Saccharomyces cerevisiae SED1 – Cell wall protein SED1

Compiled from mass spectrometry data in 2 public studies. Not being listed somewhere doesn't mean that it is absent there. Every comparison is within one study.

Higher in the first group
• 42 °C for 60 min vs 25 °C, Hsf1-depleted Msn2/4-deleted cells, in Saccharomyces cerevisiae cells: quantified only in Mutant pellet 42C (n=3)
• 37 °C for 60 min vs 25 °C, Hsf1-depleted Msn2/4-deleted cells, in Saccharomyces cerevisiae cells: quantified only in Mutant pellet 37C (n=3)
• 42 °C for 30 min vs 25 °C, Hsf1-depleted Msn2/4-deleted cells, in Saccharomyces cerevisiae anchor-away strain cells: quantified only in Mutant 42C (n=3)
• Hsf1 depletion with Msn2/Msn4 deletion vs control strain, at 37 °C for 30 min, in Saccharomyces cerevisiae anchor-away strain cells: 2.4x (n=3)
• Hsf1 depletion with Msn2/Msn4 deletion vs control strain, at 42 °C for 30 min, in Saccharomyces cerevisiae anchor-away strain cells: 1.8x (n=3)
• 30 min recovery vs YPE growth, wild type, in Saccharomyces cerevisiae cells: 2.4x (n=3)